rhoad Rho-related GTP-binding protein RhoA-D in Danio rerio [Q6DHE8]

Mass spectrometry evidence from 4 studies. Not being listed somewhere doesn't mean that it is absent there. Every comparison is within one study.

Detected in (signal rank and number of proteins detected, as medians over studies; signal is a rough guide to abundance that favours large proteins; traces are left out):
testis  no. 390 of 1100 (1 study)
retina  no. 480 of 1300 (1 study)
brain  no. 480 of 800 (1 study)
liver  no. 470 of 700 (1 study)
larval trunk  no. 1500 of 5700 (1 study)